Danio rerio aup1 (Lipid droplet-regulating VLDL assembly factor AUP1)

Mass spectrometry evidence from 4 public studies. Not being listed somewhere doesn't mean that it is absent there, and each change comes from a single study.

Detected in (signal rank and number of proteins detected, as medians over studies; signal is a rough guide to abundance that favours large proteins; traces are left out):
* PAC2 cells  #2600 of 6400 (1 study)
* sperm  #3100 of 4700 (1 study)
* larval trunk  #4000 of 6800 (1 study)
* embryo  #4900 of 7700 (1 study)